**Gallus gallus MRPS22, Mitochondrial ribosomal protein S22 [F1NXX2]**

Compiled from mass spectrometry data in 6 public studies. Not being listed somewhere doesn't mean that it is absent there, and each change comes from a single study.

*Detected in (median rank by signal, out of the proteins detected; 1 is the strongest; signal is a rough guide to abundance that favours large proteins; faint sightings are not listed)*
- DT40 cells [#1100 of 4100 (1 study)]
- chondrogenic micromass culture [#1400 of 5900 (1 study)]
- midbrain [#1600 of 5800 (1 study)]
- liver [#2100 of 5300 (1 study)]
- brain [#2800 of 6300 (1 study)]

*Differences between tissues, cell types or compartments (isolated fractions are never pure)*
- migrasomes (trypsin) vs cell body — Gallus gallus embryo cells — 2× higher (n=2)